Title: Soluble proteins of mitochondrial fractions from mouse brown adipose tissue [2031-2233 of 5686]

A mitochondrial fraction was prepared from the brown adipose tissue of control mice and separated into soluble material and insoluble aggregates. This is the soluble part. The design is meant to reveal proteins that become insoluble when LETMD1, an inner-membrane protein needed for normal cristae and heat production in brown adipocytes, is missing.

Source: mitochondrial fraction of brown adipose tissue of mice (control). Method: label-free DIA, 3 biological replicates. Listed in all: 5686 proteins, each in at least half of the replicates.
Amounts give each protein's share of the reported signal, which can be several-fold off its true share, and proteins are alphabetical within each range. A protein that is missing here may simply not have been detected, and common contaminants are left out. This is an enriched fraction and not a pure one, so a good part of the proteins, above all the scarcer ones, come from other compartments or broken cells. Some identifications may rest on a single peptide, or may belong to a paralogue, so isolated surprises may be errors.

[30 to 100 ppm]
- Abcb9 – ABC-type oligopeptide transporter ABCB9 | usual location: lysosome
- Acp6 – Lysophosphatidic acid phosphatase type 6 | usual location: mitochondrion
- Acsl3 – Fatty acid CoA ligase Acsl3 | usual location: mitochondrion and peroxisome
- Add1 – Alpha-adducin | usual location: cytoplasm and cytoskeleton
- Ak4 – Adenylate kinase 4, mitochondrial | usual location: mitochondrion
- Akap10 – A-kinase anchor protein 10, mitochondrial | usual location: mitochondrion and membrane
- Alas1 – 5-aminolevulinate synthase, non-specific, mitochondrial | usual location: mitochondrion
- Alg2 – Alpha-1,3/1,6-mannosyltransferase ALG2 | usual location: endoplasmic reticulum
- Alox12 – Polyunsaturated fatty acid lipoxygenase ALOX12 | usual location: cytoplasm and cytosol
- Apeh – Acylamino-acid-releasing enzyme | usual location: cytoplasm
- Aplp2 – Amyloid-like protein 2
- Apon – Apolipoprotein N
- Arfgef2 – Brefeldin A-inhibited guanine nucleotide-exchange protein 2 | usual location: cytoplasm and membrane
- Arfip1 – Arfaptin-1 | usual location: Golgi
- Arl3 – ADP-ribosylation factor-like protein 3 | usual location: Golgi and cytoplasm
- Atp6v0c – V-type proton ATPase 16 kDa proteolipid subunit c | usual location: cytoplasmic vesicle and clathrin-coated vesicle membrane
- Atp6v1e1 – V-type proton ATPase subunit E 1 | usual location: apical cell membrane and cytoplasmic vesicle
- Bcam – Basal cell adhesion molecule | usual location: cell membrane
- Bnip1 – Vesicle transport protein SEC20 | usual location: endoplasmic reticulum and mitochondrion
- Capzb – F-actin-capping protein subunit beta | usual location: cytoplasm and cytoskeleton
- Cav2 – Caveolin-2 | usual location: nucleus and cytoplasm
- Cct4 – T-complex protein 1 subunit delta | usual location: cytoplasm and melanosome
- Cdh13 – Cadherin-13 | usual location: cell membrane and cytoplasm
- Cdipt – CDP-diacylglycerol--inositol 3-phosphatidyltransferase | usual location: endoplasmic reticulum and cell membrane
- Chchd4 – Mitochondrial intermembrane space import and assembly protein 40 | usual location: mitochondrion
- Cnp – 2',3'-cyclic-nucleotide 3'-phosphodiesterase | usual location: membrane and melanosome
- Cse1l – Exportin-2 | usual location: cytoplasm and nucleus
- Csrp1 – Cysteine and glycine-rich protein 1 | usual location: nucleus
- Cttn – Src substrate cortactin | usual location: cytoplasm and cytoskeleton
- Cyb5d2 – Neuferricin | usual location: secreted
- Dag1 – Dystroglycan 1 | usual location: secreted and extracellular space
- Dguok – Deoxyguanosine kinase, mitochondrial | usual location: mitochondrion and cytoplasm
- Dlg1 – Disks large homolog 1 | usual location: cell membrane and basolateral cell membrane
- Dstn – Destrin
- Elob – Elongin-B | usual location: nucleus
- Eral1 – GTPase Era, mitochondrial | usual location: mitochondrion
- F11r – Junctional adhesion molecule A | usual location: cell junction and tight junction
- Fabp5 – Fatty acid-binding protein 5 | usual location: cytoplasm and nucleus
- Fcgr2 – Low affinity immunoglobulin gamma Fc region receptor II | usual location: cell membrane and cytoplasm
- Fgg – Fibrinogen gamma chain | usual location: secreted
- Fhl1 – Four and a half LIM domains protein 1 | usual location: cytoplasm and nucleus
- Fyco1 – FYVE and coiled-coil domain-containing protein 1 | usual location: cytoplasmic vesicle and autophagosome
- Gatb – Glutamyl-tRNA(Gln) amidotransferase subunit B, mitochondrial | usual location: mitochondrion
- Gbp2 – Guanylate-binding protein 2 | usual location: cytoplasmic vesicle membrane and Golgi
- Gmpr – GMP reductase 1
- Gpaa1 – GPI-anchor transamidase component GPAA1 | usual location: endoplasmic reticulum
- Gpt – Alanine aminotransferase 1 | usual location: cytoplasm
- Gpx8 – Probable glutathione peroxidase 8 | usual location: membrane
- Guk1 – Guanylate kinase | usual location: photoreceptor inner segment and cytoplasm
- Hgsnat – Heparan-alpha-glucosaminide N-acetyltransferase | usual location: lysosome
- Higd2a – HIG1 domain family member 2A | usual location: mitochondrion
- Hip1 – Huntingtin-interacting protein 1 | usual location: cytoplasm and nucleus
- Hnrnpa3 – Heterogeneous nuclear ribonucleoprotein A3 | usual location: nucleus
- Hspa14 – Heat shock 70 kDa protein 14 | usual location: cytoplasm and cytosol
- Iars1 – Isoleucine--tRNA ligase, cytoplasmic | usual location: cytoplasm and cytosol
- Itsn1 – Intersectin-1 | usual location: endomembrane system and synapse
- Jagn1 – Protein jagunal homolog 1 | usual location: endoplasmic reticulum
- Lemd2 – LEM domain-containing protein 2 | usual location: nucleus and cytoplasm
- Lnpk – Endoplasmic reticulum junction formation protein lunapark | usual location: endoplasmic reticulum
- Lypla2 – Acyl-protein thioesterase 2 | usual location: cytoplasm
- Mms19 – MMS19 nucleotide excision repair protein homolog | usual location: nucleus and cytoplasm
- Mocs1 – Molybdenum cofactor biosynthesis protein 1
- Mpp7 – MAGUK p55 subfamily member 7
- Mrpl2 – Large ribosomal subunit protein uL2m | usual location: mitochondrion
- Mrpl57 – Large ribosomal subunit protein mL63 | usual location: mitochondrion
- Mrpl58 – Large ribosomal subunit protein mL62 | usual location: mitochondrion
- Mrps18c – Small ribosomal subunit protein bS18m | usual location: mitochondrion
- Msi2 – RNA-binding protein Musashi homolog 2 | usual location: cytoplasm
- Msn – Moesin | usual location: cell membrane and cytoplasm
- Mtg1 – Mitochondrial ribosome-associated GTPase 1 | usual location: mitochondrion
- Mtif3 – Translation initiation factor IF-3, mitochondrial | usual location: mitochondrion
- Mto1 – 5-taurinomethyluridine-[tRNA] synthase subunit MTO1, mitochondrial | usual location: mitochondrion
- Mydgf – Myeloid-derived growth factor | usual location: secreted and endoplasmic reticulum
- Myo5a – Unconventional myosin-Va
- Naglu – Alpha-N-acetylglucosaminidase
- Ndufaf6 – NADH dehydrogenase (ubiquinone) complex I, assembly factor 6 | usual location: mitochondrion
- Nedd4l – HECT-type E3 ubiquitin transferase
- Nenf – Neudesin | usual location: secreted and extracellular space
- Nos3 – Nitric oxide synthase 3 | usual location: membrane and caveola
- Npepps – Puromycin-sensitive aminopeptidase | usual location: cytoplasm and cytosol
- Npr3 – Atrial natriuretic peptide receptor 3 | usual location: cell membrane
- Nt5e – 5'-nucleotidase | usual location: cell membrane
- Ola1 – Obg-like ATPase 1 | usual location: cytoplasm and nucleus
- Pald1 – Paladin
- Parp1 – Poly [ADP-ribose] polymerase
- Pecam1 – Platelet endothelial cell adhesion molecule | usual location: cell membrane and membrane raft
- Pla2g7 – Platelet-activating factor acetylhydrolase | usual location: secreted and extracellular space
- Plaat3 – Phospholipase A and acyltransferase 3 | usual location: cell membrane and cytoplasm
- Plp1 – Myelin proteolipid protein | usual location: cell membrane and myelin membrane
- Plxna1 – Plexin-A1 | usual location: cell membrane
- Prkaa1 – 5'-AMP-activated protein kinase catalytic subunit alpha-1 | usual location: cytoplasm and nucleus
- Prkaa2 – 5'-AMP-activated protein kinase catalytic subunit alpha-2 | usual location: cytoplasm and nucleus
- Prkra – Interferon-inducible double-stranded RNA-dependent protein kinase activator A | usual location: cytoplasm and perinuclear region
- Psme2 – Proteasome activator complex subunit 2
- Pycr1 – Pyrroline-5-carboxylate reductase 1, mitochondrial | usual location: mitochondrion
- Rasa3 – Ras GTPase-activating protein 3
- Rimoc1 – RAB7A-interacting MON1-CCZ1 complex subunit 1 | usual location: cytoplasm and cytosol
- Rnaset2a/Rnaset2b – Ribonuclease T2-A | usual location: secreted and lysosome
- Rnf31 – E3 ubiquitin-protein ligase RNF31 | usual location: cytoplasm
- Rock2 – Rho-associated protein kinase 2
- Rras2 – Ras-related protein R-Ras2 | usual location: cell membrane and Golgi
- Saraf – Store-operated calcium entry-associated regulatory factor | usual location: endoplasmic reticulum
- Scfd2 – Sec1 family domain-containing protein 2
- Sec61b – Protein transport protein Sec61 subunit beta | usual location: endoplasmic reticulum
- Slc2a5 – Solute carrier family 2, facilitated glucose transporter member 5 | usual location: apical cell membrane and cell membrane
- Slc35a4 – Probable UDP-sugar transporter protein SLC35A4
- Slc44a3 – Choline transporter-like protein 3 | usual location: membrane
- Smim10l1 – Small integral membrane protein 10-like 1
- Snapin – SNARE-associated protein Snapin | usual location: membrane and cytoplasm
- Sptb – Spectrin beta chain
- Srpk2 – SRSF protein kinase 2 | usual location: cytoplasm and nucleus
- Tex9 – Testis-expressed protein 9 | usual location: cytoplasm and cytoskeleton
- Them4 – Acyl-coenzyme A thioesterase THEM4 | usual location: cell membrane and cell projection
- Tmem167a – Protein kish-A | usual location: Golgi
- Tmem177 – Transmembrane protein 177 | usual location: mitochondrion
- Tmem258 – Dolichyl-diphosphooligosaccharide--protein glycosyltransferase subunit TMEM258 | usual location: membrane and endoplasmic reticulum
- Tmsb4x – Thymosin beta-4 | usual location: cytoplasm and cytoskeleton
- Trim67 – Tripartite motif-containing protein 67 | usual location: cytoplasm and cytoskeleton
- Tuba1c – Tubulin alpha-1C chain | usual location: cytoplasm and cytoskeleton
- Uso1 – General vesicular transport factor p115 | usual location: cytoplasm and cytosol
- Vac14 – Protein VAC14 homolog | usual location: endosome membrane and microsome membrane
- Vps13d – Vacuolar protein sorting 13D
- Vps41 – Vacuolar protein sorting-associated protein 41 homolog | usual location: endosome membrane and late endosome membrane
- Wasf2 – Actin-binding protein WASF2 | usual location: cytoplasm and cytoskeleton
- Zfp42/Yy1/Yy2 – Zinc finger protein 42 | usual location: nucleus

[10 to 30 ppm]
- Actr3b – Actin-related protein 3B | usual location: cytoplasm and cytoskeleton
- Ap3d1 – AP-3 complex subunit delta-1 | usual location: cytoplasm and Golgi
- Asap2 – Arf-GAP with SH3 domain, ANK repeat and PH domain-containing protein 2 | usual location: cytoplasm and Golgi
- Bet1l – BET1-like protein | usual location: Golgi
- Blmh – Bleomycin hydrolase | usual location: cytoplasm and cytoplasmic granule
- Brk1 – Protein BRICK1 | usual location: cytoplasm and cytoskeleton
- Bscl2 – Seipin | usual location: endoplasmic reticulum and lipid droplet
- C1qc – Complement C1q subcomponent subunit C | usual location: secreted and cell surface
- Ca1 – Carbonic anhydrase 1 | usual location: cytoplasm
- Cacybp – Calcyclin-binding protein | usual location: nucleus and cytoplasm
- Ccdc167 – Coiled-coil domain-containing protein 167 | usual location: membrane
- Cds2 – Phosphatidate cytidylyltransferase 2 | usual location: endoplasmic reticulum
- Chmp3 – Charged multivesicular body protein 3 | usual location: cytoplasm and cytosol
- Cpd – Carboxypeptidase D | usual location: cell membrane
- Eif3i – Eukaryotic translation initiation factor 3 subunit I | usual location: cytoplasm
- Eif3k – Eukaryotic translation initiation factor 3 subunit K | usual location: nucleus and cytoplasm
- Eif3l – Eukaryotic translation initiation factor 3 subunit L | usual location: cytoplasm
- Eif5 – Eukaryotic translation initiation factor 5 | usual location: cytoplasm
- Elovl6 – Very long chain fatty acid elongase 6 | usual location: endoplasmic reticulum
- Ern1 – Serine/threonine-protein kinase/endoribonuclease IRE1 | usual location: endoplasmic reticulum
- Fastkd2 – FAST kinase domain-containing protein 2, mitochondrial | usual location: mitochondrion
- Fbxo4 – F-box only protein 4 | usual location: cytoplasm
- Fetub – Fetuin-B | usual location: secreted
- Fkbp3 – Peptidyl-prolyl cis-trans isomerase FKBP3 | usual location: nucleus
- Fkbp7 – Peptidyl-prolyl cis-trans isomerase FKBP7 | usual location: endoplasmic reticulum
- Fn1 – Fibronectin
- Fxr1 – RNA-binding protein FXR1 | usual location: cytoplasm and cytoplasmic ribonucleoprotein granule
- Gak – Cyclin-G-associated kinase | usual location: cytoplasm and perinuclear region
- Gcat – 2-amino-3-ketobutyrate coenzyme A ligase, mitochondrial | usual location: mitochondrion and nucleus
- Gm20503 – Guanine nucleotide-binding protein subunit gamma
- Hook3 – Protein Hook homolog 3 | usual location: cytoplasm and cytoskeleton
- Hspa12b – Heat shock 70 kDa protein 12B
- Hspa4l – Heat shock 70 kDa protein 4L | usual location: cytoplasm and nucleus
- Iglc2 – Ig lambda-2 chain C region
- Ipo9 – Importin-9 | usual location: cytoplasm and nucleus
- Ly6e – Lymphocyte antigen 6E | usual location: cell membrane
- Lyrm4 – LYR motif-containing protein 4 | usual location: mitochondrion and nucleus
- Mal2 – Protein MAL2 | usual location: cell membrane and apical cell membrane
- Malsu1 – Mitochondrial assembly of ribosomal large subunit protein 1 | usual location: mitochondrion
- Mrm1 – rRNA methyltransferase 1, mitochondrial | usual location: mitochondrion
- Mrps16 – Small ribosomal subunit protein bS16m | usual location: mitochondrion
- Mrs2 – Magnesium transporter MRS2 homolog, mitochondrial | usual location: mitochondrion
- Mthfs – 5-formyltetrahydrofolate cyclo-ligase | usual location: cytoplasm
- Nfib – Nuclear factor 1 B-type | usual location: nucleus
- Nmt1 – Glycylpeptide N-tetradecanoyltransferase 1 | usual location: cytoplasm and cytosol
- Nutf2 – Nuclear transport factor 2 | usual location: cytoplasm and cytosol
- Pbxip1 – Pre-B-cell leukemia transcription factor-interacting protein 1 | usual location: cytoplasm and cytoskeleton
- Pcmt1 – Protein-L-isoaspartate(D-aspartate) O-methyltransferase | usual location: cytoplasm and cytosol
- Pcolce – Procollagen C-endopeptidase enhancer 1 | usual location: secreted
- Pdp1 – [Pyruvate dehydrogenase [acetyl-transferring]]-phosphatase 1, mitochondrial | usual location: mitochondrion
- Phospho1 – Phosphoethanolamine/phosphocholine phosphatase | usual location: extracellular vesicle
- Pigo – GPI ethanolamine phosphate transferase 3, catalytic subunit | usual location: endoplasmic reticulum
- Plac8 – Placenta-specific gene 8 protein
- Psma4 – Proteasome subunit alpha type-4 | usual location: cytoplasm and nucleus
- Psmd7 – 26S proteasome non-ATPase regulatory subunit 7
- Ptprc – Receptor-type tyrosine-protein phosphatase C | usual location: cell membrane and membrane raft
- Pura – Transcriptional activator protein Pur-alpha | usual location: nucleus
- QNG1 – Queuosine 5'-phosphate N-glycosylase/hydrolase
- Ranbp2 – E3 SUMO-protein ligase RanBP2 | usual location: nucleus and nuclear pore complex
- Rer1 – Protein RER1 | usual location: Golgi
- Rfc5 – Replication factor C subunit 5 | usual location: nucleus
- Saa4 – Serum amyloid A-4 protein | usual location: secreted
- Samhd1 – Deoxynucleoside triphosphate triphosphohydrolase SAMHD1 | usual location: nucleus and chromosome
- Scyl1 – N-terminal kinase-like protein | usual location: cytoplasm and cytoskeleton
- Selenot – Thioredoxin reductase-like selenoprotein T | usual location: endoplasmic reticulum
- Serpina1b – Alpha-1-antitrypsin 1-2 | usual location: secreted
- Sh2b1 – SH2B adapter protein 1 | usual location: cytoplasm and membrane
- Snap29 – Synaptosomal-associated protein 29 | usual location: cytoplasm and Golgi
- Sqle – Squalene monooxygenase | usual location: microsome membrane and endoplasmic reticulum
- Stat5a – Signal transducer and activator of transcription 5A | usual location: cytoplasm and nucleus
- Stk26 – Serine/threonine-protein kinase 26 | usual location: cytoplasm and Golgi
- Stx6 – Syntaxin-6 | usual location: Golgi and recycling endosome membrane
- Thnsl1 – Threonine synthase-like 1
- Tor1b – Torsin-1B | usual location: endoplasmic reticulum and nucleus
- Ttc38 – Tetratricopeptide repeat protein 38
- Tubb4a – Tubulin beta-4A chain | usual location: cytoplasm and cytoskeleton
- Ufsp2 – Ufm1-specific protease 2 | usual location: endoplasmic reticulum and cytoplasm
- Yipf4 – Protein YIPF4 | usual location: Golgi